A0A3Q1LUE9, Ig-like domain-containing protein in Bos taurus

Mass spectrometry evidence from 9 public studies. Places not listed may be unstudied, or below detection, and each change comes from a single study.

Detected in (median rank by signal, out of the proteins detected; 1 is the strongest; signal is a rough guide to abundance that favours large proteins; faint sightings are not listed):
  blood plasma: no. 20 of 180 (1 study)
  foodcrust: no. 28 of 230 (1 study)
  myoblasts: no. 180 of 4800 (1 study)
  milk: no. 45 of 160 (1 study)
  cottage cheese (microbial community with Bos taurus): no. 160 of 700 (1 study)
  yogurt (microbial community with Bos taurus): no. 180 of 580 (1 study)
  sour cream (microbial community with Bos taurus): no. 170 of 400 (1 study)

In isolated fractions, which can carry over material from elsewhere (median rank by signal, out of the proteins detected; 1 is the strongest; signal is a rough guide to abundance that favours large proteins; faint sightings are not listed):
  blood serum, filter-retained particles: no. 75 of 1100 (1 study)
  infant formula, extracellular vesicles: no. 64 of 480 (1 study)
  uterine fluid, extracellular vesicles: no. 140 of 1600 (2 studies, 9 to 270)